proA (Gamma-glutamyl phosphate reductase) in Lactococcus lactis

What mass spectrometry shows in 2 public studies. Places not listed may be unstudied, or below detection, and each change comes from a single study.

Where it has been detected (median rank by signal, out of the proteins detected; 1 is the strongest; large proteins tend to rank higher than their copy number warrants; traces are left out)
• cultured cells | no. 66 of 890 (1 study)
• cultured cells | no. 690 of 1000 (1 study)

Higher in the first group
• pH 8 vs pH 6 — Lactococcus lactis subsp. lactis biovar diacetylactis FM03 cells from lactose-limited chemostats — 1.5x (n=4)